**MFN2 (Mitofusin 2), Sus scrofa [A0A287BLE2]**

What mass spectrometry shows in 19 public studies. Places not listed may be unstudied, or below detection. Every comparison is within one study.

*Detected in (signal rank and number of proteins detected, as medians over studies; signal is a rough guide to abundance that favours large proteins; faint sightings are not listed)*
• caudate nucleus — no. 930 of 5100 (1 study)
• left ventricle — no. 1000 of 5000 (1 study)
• right ventricle — no. 1000 of 5000 (1 study)
• right atrium — no. 1100 of 5200 (1 study)
• left atrium — no. 1100 of 5200 (1 study)
• cerebral cortex — no. 1600 of 4600 (1 study)
• oocytes — no. 970 of 1700 (1 study)
• heart left ventricle — no. 1500 of 3500 (1 study)
• ileum — no. 1400 of 3300 (1 study)
• heart — no. 1300 of 2400 (1 study)
• longissimus dorsi muscle — no. 2000 of 5100 (1 study)
• pituitary gland — no. 2300 of 6400 (1 study)
• kidney — no. 1900 of 3300 (1 study)
• liver — no. 2600 of 5600 (1 study)
• skeletal muscle — no. 2100 of 3000 (1 study)
• endometrium — no. 2800 of 5100 (1 study)
• distal colon — no. 2200 of 3200 (1 study)
• pancreas — no. 3300 of 6500 (2 studies, 3000 to 3600)
• granulosa cells — no. 2800 of 4300 (1 study)
• lung — no. 3100 of 4600 (1 study)
• lung — no. 3600 of 6100 (1 study)
• anterior pituitary cells — no. 3900 of 6400 (1 study)
• pancreatic ductal organoids — no. 4900 of 8300 (1 study)